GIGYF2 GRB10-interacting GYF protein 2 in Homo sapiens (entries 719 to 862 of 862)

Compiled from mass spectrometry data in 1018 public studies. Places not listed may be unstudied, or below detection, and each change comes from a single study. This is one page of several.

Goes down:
  PMA-differentiated human THP-1 macrophages vs human THP-1 cells; PMA-differentiated M0 macrophages vs undifferentiated THP-1 monocytes: 1.7× (n=3)
  human U1 promonocytic cells latently infected with HIV-1; DON vs untreated: 1.4× (n=3)
  human U1 promonocytic cells latently infected with HIV-1; DON plus prostratin vs untreated: 1.4× (n=3)
  chromatin fraction of human U2OS cells; H2O2 (5 min) vs untreated: 1.6× (n=4)
  chromatin fraction of human U2OS cells; H2O2 (20 min) vs untreated: 1.8× (n=4)
  chromatin fraction of human U2OS cells; H2O2 (60 min) vs untreated: 2.2× (n=4)
  human U937 promonocytic cells; DON vs untreated: 1.3× (n=3)
  human U937 promonocytic cells; DON plus prostratin vs untreated: 1.4× (n=3)

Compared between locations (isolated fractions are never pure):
  Homo sapiens CD4+ T cells; nucleus vs cytosol, resting cells: 2.5× lower (n=3)
  Homo sapiens CD4+ T cells; membrane/organelle fraction vs cytosol, resting cells: 1.3× lower (n=3)
  Homo sapiens cultured cells; nucleus vs cytoplasm in mock-infected cells: 2.5× lower (n=4)
  Homo sapiens foreskin fibroblasts; nuclear vs cytoplasmic fraction, mock-infected: 2.8× lower (n=3)
  Homo sapiens HEK293F cells; nuclear fraction vs cytoplasmic fraction: 1.5× lower (n=4)
  human HEK293T cells expressing cleavable epitope-tagged REEP5; microsomes vs cell lysate: 1.5× lower (n=3)
  human HEK293T cells expressing cleavable epitope-tagged SEC61b; microsomes vs cell lysate: 1.4× lower (n=3)
  Homo sapiens; MCF-7 vs HEK293 cells: 2× lower (n=3)
  human neural stem cells; nucleus vs whole cell input: 1.7× lower (n=4)
  human neural stem cells; nucleus vs cytosol: 2× lower (n=4)
  Homo sapiens skeletal muscle; type II vs type I fibers, before training: 2.1× lower (n=12)
  Homo sapiens skeletal muscle; type II vs type I fibers, before training: 2.3× lower (n=12)

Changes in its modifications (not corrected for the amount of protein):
  K1185 ubiquitination (diGly remnant on lysine) (Q6Y7W6): human SH-SY5Y cells; CCNF knockout vs wild type: 1.8× lower (n=4)
  K515 ubiquitination (GlyGly-Lys) (Q6Y7W6): human A549-ACE2 cells; SARS-CoV-2 infection (24 h) vs mock: 3× higher (n=4)
  K515 acetylation (Q6Y7W6): human HAP1 cells; HDAC3 knockout with catalytically inactive HDAC3 vs wild type: 1.3× higher (n=3)
  K736 acetylation (Q6Y7W6): human HAP1 cells; HDAC3 knockout with catalytically inactive HDAC3 vs wild type: 1.5× higher (n=3)
  K736 acetylation (Q6Y7W6): human JJN3 multiple myeloma cells; KANSL2 knockout vs wild type: 1.4× higher (n=4)
  S1091 phosphorylation (Q6Y7W6): human BL-2 Burkitt lymphoma cells; 30 min anti-IgM stimulation vs unstimulated, both with DMSO solvent: 1.6× higher (n=2)
  S1100 phosphorylation (Q6Y7W6): human BL-2 Burkitt lymphoma cells; 30 min anti-IgM stimulation vs unstimulated, both with DMSO solvent: 2.4× higher (n=2)
  S1100 phosphorylation (Q6Y7W6): human PANC-1 pancreatic carcinoma cells; vvDD-IL2 vaccinia virus infection vs mock: 3.9× higher (n=4)
  S1100 phosphorylation (Q6Y7W6): human retinal pigment epithelial cells; okadaic acid vs untreated: 5.3× higher (n=3)
  S1108 phosphorylation (Q6Y7W6): human PANC-1 pancreatic carcinoma cells; vvDD-IL2 vaccinia virus infection vs mock: 3.4× higher (n=4)
  S1284 phosphorylation (Q6Y7W6): human cardiac myocytes (HCM) in culture; 10% serum (10 min) vs untreated: 1.9× lower (n=4)
  S1284 phosphorylation (Q6Y7W6): human ML-1 cells; 10% serum (10 min) vs untreated: 2.2× lower (n=4)
  S1284 phosphorylation (Q6Y7W6): human retinal pigment epithelial cells; okadaic acid vs untreated: 1.3× higher (n=3)
  S1284 phosphorylation (Q6Y7W6): human RPE-1 retinal pigment epithelial cells; DYRK1A(WT)-SFB overexpression vs parental: 1.7× higher (n=4)
  S1284 phosphorylation (Q6Y7W6): human RPE-1 retinal pigment epithelial cells; kinase-dead DYRK1A(K188R)-SFB vs wild-type DYRK1A-SFB overexpression: 1.4× lower (n=4)
  S139 phosphorylation (Q6Y7W6): human BT-474 cells; 10% serum (10 min) vs untreated: 2.2× lower (n=4)
  S139 phosphorylation (Q6Y7W6): human MIA PaCa-2 cells; 10% serum (10 min) vs untreated: 1.6× lower (n=4)
  S139 phosphorylation (Q6Y7W6): human OVCAR5 ovarian cancer cells; cisplatin for 24 h vs untreated, V5 control cells: 1.8× lower (n=4)
  S139 phosphorylation (Q6Y7W6): human OVCAR5 ovarian cancer cells; cisplatin for 24 h vs untreated, V5-CT45 cells: 2.4× lower (n=4)
  S139 phosphorylation (Q6Y7W6): human PANC-1 pancreatic carcinoma cells; vvDD-IL2 vaccinia virus infection vs mock: 2.5× lower (n=4)
  S139 phosphorylation (Q6Y7W6): human retinal pigment epithelial cells; okadaic acid vs untreated: 1.3× higher (n=3)
  S139 phosphorylation (Q6Y7W6): human RPE-1 retinal pigment epithelial cells; DYRK1A(WT)-SFB overexpression vs parental: 1.8× lower (n=4)
  S139 phosphorylation (Q6Y7W6): human RPE-1 retinal pigment epithelial cells; kinase-dead DYRK1A(K188R)-SFB vs wild-type DYRK1A-SFB overexpression: 2.2× higher (n=4)
  S160 phosphorylation (Q6Y7W6): human A549 cells; HBSS starvation (1 h) vs fed DMEM: 2.3× higher (n=6)
  S160 phosphorylation (Q6Y7W6): human NCI-H358 lung cancer cells; MRTX1257 (72 h) vs DMSO: 1.6× lower (n=4)
  S160 phosphorylation (Q6Y7W6): human HEK293 cells; 14H SGK inhibitor vs DMSO, both with IGF1: 1.6× higher (n=3)
  S160 phosphorylation (Q6Y7W6): human PANC-1 pancreatic carcinoma cells; vvDD-IL2 vaccinia virus infection vs mock: 1.3× higher (n=4)
  S160 phosphorylation (Q6Y7W6): differentiated human SGBS adipocytes at day 12 vs human SGBS preadipocytes; differentiated adipocytes (solvent) vs preadipocytes: 4.8× lower (n=4)
  S160 phosphorylation (Q6Y7W6): human SW837 colorectal cancer cells; MRTX1257 (72 h) vs DMSO: 2.1× lower (n=4)
  S160 phosphorylation (Q6Y7W6): human U2OS osteosarcoma cells; ionizing irradiation vs untreated, RNA-Bee lysis: 1.9× higher (n=3)
  S189 phosphorylation (Q6Y7W6): human BL-2 Burkitt lymphoma cells; 30 min anti-IgM stimulation vs unstimulated, both with DMSO solvent: 2.7× lower (n=2)
  S189 phosphorylation (Q6Y7W6): human BT-474 cells; 10% serum (10 min) vs untreated: 1.7× higher (n=4)
  S19 phosphorylation (Q6Y7W6): human HCT116 cells; Salmonella infection (30 min) vs uninfected: 2.7× higher (n=3)
  S19 phosphorylation (Q6Y7W6): human HCT116 cells; Salmonella infection for 2 h vs 30 min: 2.3× lower (n=3)
  S19 phosphorylation (Q6Y7W6): human ML-1 cells; 10% serum (10 min) vs untreated: 32× higher (n=4)
  S201 phosphorylation (Q6Y7W6): human A549 cells; HBSS starvation (1 h) vs fed DMEM: 4.8× higher (n=6)
  S201 phosphorylation (Q6Y7W6): human HaCaT cells; 10% serum (10 min) vs untreated: 3.1× higher (n=4)
  S201 phosphorylation (Q6Y7W6): human HEK293 cells; 14H SGK inhibitor vs DMSO, both with IGF1: 1.6× higher (n=3)
  S201 phosphorylation (Q6Y7W6): human Jurkat T cells; activation for 6 h vs unstimulated: 1.9× lower (n=3)
  S201 phosphorylation (Q6Y7W6): human Jurkat T cells; activation for 18 h vs unstimulated: 1.7× lower (n=3)
  S201 phosphorylation (Q6Y7W6): human PANC-1 pancreatic carcinoma cells; vvDD-IL2 vaccinia virus infection vs mock: 1.4× higher (n=4)
  S201 phosphorylation (Q6Y7W6): human retinal pigment epithelial cells; USP7 inhibitor (2 h) vs untreated: 1.4× higher (n=3)
  S201 phosphorylation (Q6Y7W6): human retinal pigment epithelial cells; USP7 inhibitor (4 h) vs untreated: 1.7× higher (n=2)
  S201 phosphorylation (Q6Y7W6): human retinal pigment epithelial cells; okadaic acid vs untreated: 1.8× higher (n=3)
  S201 phosphorylation (Q6Y7W6): human RPE-1 retinal pigment epithelial cells; DYRK1A(WT)-SFB overexpression vs parental: 1.4× lower (n=4)
  S201 phosphorylation (Q6Y7W6): human RPE-1 retinal pigment epithelial cells; kinase-dead DYRK1A(K188R)-SFB vs wild-type DYRK1A-SFB overexpression: 1.3× higher (n=4)
  S201 phosphorylation (Q6Y7W6): differentiated human SGBS adipocytes at day 12 vs human SGBS preadipocytes; differentiated adipocytes (solvent) vs preadipocytes: 5.6× lower (n=4)
  S201 phosphorylation (Q6Y7W6): human SW-480 colorectal adenocarcinoma cells; LB-100 (4 µM, 12 h) vs untreated: quantified only in LB-100 (n=4)
  S201 phosphorylation (Q6Y7W6): CMAS knockout THP-1 macrophages stimulated with LPS; lipid-tethered Siglec-9 glycopolypeptide vs vehicle, both with LPS for 5 min: 1.7× higher (n=3)
  S23 phosphorylation (Q6Y7W6): human skin-derived mast cells cultured from skin; SCF (8 min) vs untreated: 2.9× lower (n=3)
  S23 phosphorylation (Q6Y7W6): human skin-derived mast cells cultured from skin; SCF (30 min) vs untreated: 2.5× lower (n=3)
  S23 phosphorylation (Q6Y7W6): human skin-derived mast cells cultured from foreskin tissue; SCF (8 min) vs untreated: 2.9× lower (n=3)
  S23 phosphorylation (Q6Y7W6): human skin-derived mast cells cultured from foreskin tissue; SCF (30 min) vs untreated: 2.5× lower (n=3)
  S236 phosphorylation (Q6Y7W6): human Jurkat T cells; activation for 18 h vs unstimulated: 2.1× higher (n=3)
  S236 phosphorylation (Q6Y7W6): human MIA PaCa-2 cells; 10% serum (10 min) vs untreated: 1.6× lower (n=4)
  S236 phosphorylation (Q6Y7W6): human retinal pigment epithelial cells; okadaic acid vs untreated: 1.4× lower (n=3)
  S236 phosphorylation (Q6Y7W6): differentiated human SGBS adipocytes at day 12; 2 µM rosiglitazone vs solvent control: quantified only in rosiglitazone (n=4)
  S236 phosphorylation (Q6Y7W6): differentiated human SGBS adipocytes at day 12 vs human SGBS preadipocytes; differentiated adipocytes (solvent) vs preadipocytes: quantified only in preadipocytes (n=4)
  S242 phosphorylation (Q6Y7W6): human BT-474 cells; 10% serum (10 min) vs untreated: 2.8× higher (n=4)
  S242 phosphorylation (Q6Y7W6): human DLD-1 cells; 10% serum (10 min) vs untreated: 5.3× higher (n=4)
  S242 phosphorylation (Q6Y7W6): human HepG2 cells; 10% serum (10 min) vs untreated: 12× higher (n=4)
  S242 phosphorylation (Q6Y7W6): human MCF7 breast cancer cells; EGF 5 nM (10 min) vs unstimulated in TAMR cells: 14× higher (n=3)
  S242 phosphorylation (Q6Y7W6): human ML-1 cells; 10% serum (10 min) vs untreated: 2.6× higher (n=4)
  S242 phosphorylation (Q6Y7W6): human PANC-1 pancreatic carcinoma cells; vvDD-IL2 vaccinia virus infection vs mock: 2× higher (n=4)
  S26 phosphorylation (Q6Y7W6): human 5637 bladder cancer cells; hypoxia and glucose deprivation vs normoxia and glucose-replete: 3.1× lower (n=3)
  S26 phosphorylation (Q6Y7W6): human BL-2 Burkitt lymphoma cells; 30 min anti-IgM stimulation vs unstimulated, both with DMSO solvent: 1.5× higher (n=2)
  S26 phosphorylation (Q6Y7W6): washed blood platelets from healthy adult volunteers; CRP-XL (10 µg/ml, 5 min) vs resting: 2.8× higher (n=5)
  S26 phosphorylation (Q6Y7W6): human Jurkat T cells; activation for 15 min vs unstimulated: 1.6× higher (n=3)
  S26 phosphorylation (Q6Y7W6): human Jurkat T cells; activation for 6 h vs unstimulated: 1.7× higher (n=3)
  S26 phosphorylation (Q6Y7W6): human Jurkat T cells; activation for 18 h vs unstimulated: 2.1× higher (n=3)
  S26 phosphorylation (Q6Y7W6): human MCF-7 breast cancer cells; FGF4 (1 h) vs untreated: 1.9× higher (n=3)
  S26 phosphorylation (Q6Y7W6): human retinal pigment epithelial cells; USP7 inhibitor (4 h) vs untreated: 1.4× higher (n=2)
  S26 phosphorylation (Q6Y7W6): human retinal pigment epithelial cells; okadaic acid vs untreated: 1.4× higher (n=3)
  S26 phosphorylation (Q6Y7W6): differentiated human SGBS adipocytes at day 12; 2 µM rosiglitazone vs solvent control: 17× higher (n=4)
  S26 phosphorylation (Q6Y7W6): differentiated human SGBS adipocytes at day 12 vs human SGBS preadipocytes; differentiated adipocytes (solvent) vs preadipocytes: 20× lower (n=4)
  S26 phosphorylation (Q6Y7W6): human skin-derived mast cells cultured from skin; SCF (30 min) vs untreated: 2.5× higher (n=3)
  S26 phosphorylation (Q6Y7W6): human skin-derived mast cells cultured from skin; SCF (8 min) vs untreated: 2.6× higher (n=3)
  S26 phosphorylation (Q6Y7W6): human skin-derived mast cells cultured from foreskin tissue; SCF (30 min) vs untreated: 2.5× higher (n=3)
  S26 phosphorylation (Q6Y7W6): human T24 bladder cancer cells; hypoxia and glucose deprivation vs normoxia and glucose-replete: 2.5× lower (n=3)
  S273 phosphorylation (Q6Y7W6): differentiated human SGBS adipocytes at day 12; 2 µM rosiglitazone vs solvent control: 2.4× higher (n=4)
  S273 phosphorylation (Q6Y7W6): differentiated human SGBS adipocytes at day 12 vs human SGBS preadipocytes; differentiated adipocytes (solvent) vs preadipocytes: 2.6× lower (n=4)
  S275 phosphorylation (Q6Y7W6): human RPE1 epithelial cells; DYRK1B-SFB overexpression (doxycycline, 36 h) vs DYRK1B control line: 1.5× lower (n=2)
  S30 phosphorylation (Q6Y7W6): human BL-2 Burkitt lymphoma cells; 30 min anti-IgM stimulation vs unstimulated, both with DMSO solvent: 1.6× higher (n=2)
  S30 phosphorylation (Q6Y7W6): human BT-474 cells; 10% serum (10 min) vs untreated: 2.3× higher (n=4)
  S30 phosphorylation (Q6Y7W6): human cardiac myocytes (HCM) in culture; 10% serum (10 min) vs untreated: 2× higher (n=4)
  S30 phosphorylation (Q6Y7W6): human DLD-1 cells; 10% serum (10 min) vs untreated: 2.2× higher (n=4)
  S30 phosphorylation (Q6Y7W6): human Jurkat T cells; activation for 15 min vs unstimulated: 2.9× higher (n=3)
  S30 phosphorylation (Q6Y7W6): human Jurkat T cells; activation for 6 h vs unstimulated: 2.8× higher (n=3)
  S30 phosphorylation (Q6Y7W6): human Jurkat T cells; activation for 18 h vs unstimulated: 1.6× higher (n=3)
  S30 phosphorylation (Q6Y7W6): mononuclear cells from acute myeloid leukemia patient blood, snap-frozen; overnight delay vs direct processing, both snap-frozen: 3.7× lower (n=2)
  S30 phosphorylation (Q6Y7W6): human ML-1 cells; 10% serum (10 min) vs untreated: 2.3× higher (n=4)
  S30 phosphorylation (Q6Y7W6): human OVCAR5 ovarian cancer cells; cisplatin for 24 h vs untreated, V5 control cells: 1.8× higher (n=4)
  S30 phosphorylation (Q6Y7W6): human OVCAR5 ovarian cancer cells; cisplatin for 24 h vs untreated, V5-CT45 cells: 2.6× higher (n=4)
  S30 phosphorylation (Q6Y7W6): human retinal pigment epithelial cells; USP7 inhibitor (2 h) vs untreated: 2.1× higher (n=3)
  S30 phosphorylation (Q6Y7W6): human retinal pigment epithelial cells; USP7 inhibitor (4 h) vs untreated: 2× higher (n=2)
  S30 phosphorylation (Q6Y7W6): human retinal pigment epithelial cells; okadaic acid vs untreated: 2.2× higher (n=3)
  S30 phosphorylation (Q6Y7W6): human RPE-1 retinal pigment epithelial cells; DYRK1A(WT)-SFB overexpression vs parental: 1.3× lower (n=4)
  S30 phosphorylation (Q6Y7W6): human RPE-1 retinal pigment epithelial cells; kinase-dead DYRK1A(K188R)-SFB vs wild-type DYRK1A-SFB overexpression: 1.4× higher (n=4)
  S30 phosphorylation (Q6Y7W6): differentiated human SGBS adipocytes at day 12; 2 µM rosiglitazone vs solvent control: 16× higher (n=4)
  S30 phosphorylation (Q6Y7W6): differentiated human SGBS adipocytes at day 12 vs human SGBS preadipocytes; differentiated adipocytes (solvent) vs preadipocytes: 18× lower (n=4)
  S30 phosphorylation (Q6Y7W6): human skin-derived mast cells cultured from skin; SCF (8 min) vs untreated: quantified only in SCF 8 min (n=3)
  S30 phosphorylation (Q6Y7W6): human pluripotent stem cells differentiating into cerebral organoids; 4 days vs 0 min of differentiation: 1.4× lower (n=4)
  S30 phosphorylation (Q6Y7W6): human pluripotent stem cells differentiating into cerebral organoids; 8 days vs 0 min of differentiation: 1.3× lower (n=4)
  S30 phosphorylation (Q6Y7W6): human SW-480 colorectal adenocarcinoma cells; LB-100 (4 µM, 12 h) vs untreated: 1.7× higher (n=4)
  S30 phosphorylation (Q6Y7W6): human WM239a melanoma cells stably expressing BRAF V600E; trametinib (1 µM, 2 h) vs DMSO: 4.8× lower (n=4)
  S30 phosphorylation (Q6Y7W6): human WM239a melanoma cells stably transfected with empty vector; 100 nM trametinib (2 h) vs DMSO: 5.5× lower (n=4)
  S335 phosphorylation (Q6Y7W6): differentiated human SGBS adipocytes at day 12; 2 µM rosiglitazone vs solvent control: quantified only in rosiglitazone (n=4)
  S593 phosphorylation (Q6Y7W6): human BT-474 cells; 10% serum (10 min) vs untreated: 3.1× higher (n=4)
  S593 phosphorylation (Q6Y7W6): human cardiac myocytes (HCM) in culture; 10% serum (10 min) vs untreated: 5.4× higher (n=4)
  S593 phosphorylation (Q6Y7W6): human DLD-1 cells; 10% serum (10 min) vs untreated: 3.2× higher (n=4)
  S593 phosphorylation (Q6Y7W6): human SW-480 colorectal adenocarcinoma cells; LB-100 (4 µM, 12 h) vs untreated: 1.5× higher (n=4)
  S593 phosphorylation (Q6Y7W6): human WM239a melanoma cells stably expressing BRAF V600E; trametinib (1 µM, 2 h) vs DMSO: 2.7× lower (n=4)
  S650 phosphorylation (Q6Y7W6): human HaCaT cells; 10% serum (10 min) vs untreated: 30× higher (n=4)
  S650 phosphorylation (Q6Y7W6): human OVCAR5 ovarian cancer cells; cisplatin for 24 h vs untreated, V5 control cells: 3× lower (n=4)
  S650 phosphorylation (Q6Y7W6): human OVCAR5 ovarian cancer cells; cisplatin for 24 h vs untreated, V5-CT45 cells: 4× lower (n=4)
  S650 phosphorylation (Q6Y7W6): human retinal pigment epithelial cells; USP7 inhibitor (2 h) vs untreated: 6.7× lower (n=3)
  S650 phosphorylation (Q6Y7W6): human retinal pigment epithelial cells; USP7 inhibitor (4 h) vs untreated: 7× lower (n=2)
  S650 phosphorylation (Q6Y7W6): human retinal pigment epithelial cells; okadaic acid vs untreated: 2.5× lower (n=3)
  T25 phosphorylation (Q6Y7W6): human retinal pigment epithelial cells; USP7 inhibitor (4 h) vs untreated: 1.5× higher (n=2)
  T25 phosphorylation (Q6Y7W6): human retinal pigment epithelial cells; okadaic acid vs untreated: 1.8× higher (n=3)
  T382 phosphorylation (Q6Y7W6): human skin-derived mast cells cultured from skin; SCF (8 min) vs untreated: 2.1× higher (n=3)
  T382 phosphorylation (Q6Y7W6): human skin-derived mast cells cultured from foreskin tissue; SCF (8 min) vs untreated: 2.1× higher (n=3)
  T382 phosphorylation (Q6Y7W6): CMAS knockout THP-1 macrophages stimulated with LPS; lipid-tethered Siglec-9 glycopolypeptide vs vehicle, both with LPS for 5 min: 1.4× lower (n=3)
  Y1168 phosphotyrosine (Q6Y7W6): human TMD8 lymphoma cells expressing BTK; pirtobrutinib vs DMSO in BTK L528W cells: 3× lower (n=3)